**Tb927.10.14840 Mitochondrial ADP/ATP carrier protein 5a in Trypanosoma brucei**

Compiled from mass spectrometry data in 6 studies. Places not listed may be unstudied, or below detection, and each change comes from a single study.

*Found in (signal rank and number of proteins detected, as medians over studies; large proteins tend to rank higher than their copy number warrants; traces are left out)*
• cultured cells [rank 200 of 3600 (3 studies, 43 to 270)]
• bloodstream form [rank 260 of 3900 (1 study)]

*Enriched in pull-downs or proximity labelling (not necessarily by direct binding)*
• eYFP-MVP1 pull-down vs untagged parental control, Triton X-100 high salt, in anti-GFP pull-downs from procyclic-form Trypanosoma brucei brucei cells: 2× (n=3)
• TbVPS23 pull-down vs untagged control pull-down, in anti-GFP pull-downs from cryomilled Trypanosoma brucei cells: 3.6× (n=2)